**ZEAMMB73_Zm00001d012287 DUF7148 domain-containing protein in Zea mays**

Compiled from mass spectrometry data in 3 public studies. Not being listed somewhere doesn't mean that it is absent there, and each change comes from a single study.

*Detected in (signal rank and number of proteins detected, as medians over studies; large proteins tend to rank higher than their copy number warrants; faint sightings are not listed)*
  leaf (Zea mays with Bipolaris maydis); #120 of 680 (1 study)
  leaf; #580 of 1700 (1 study)

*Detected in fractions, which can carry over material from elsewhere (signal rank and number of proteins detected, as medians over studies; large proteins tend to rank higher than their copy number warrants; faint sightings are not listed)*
  leaf, depleted of abundant proteins; #340 of 2100 (1 study)